Title: Chlorocebus sabaeus LARP7 – La ribonucleoprotein domain family member 7

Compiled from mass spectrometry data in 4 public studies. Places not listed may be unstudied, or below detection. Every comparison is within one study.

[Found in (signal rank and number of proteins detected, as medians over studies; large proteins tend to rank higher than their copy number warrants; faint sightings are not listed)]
• Vero E6 cells [rank 640 of 5100 (2 studies, 590 to 700)]
• Vero E6 cells (Chlorocebus sabaeus with Severe acute respiratory syndrome coronavirus 2) [rank 630 of 4400 (3 studies, 390 to 1600)]
• COS-7 cells [rank 1900 of 7900 (1 study)]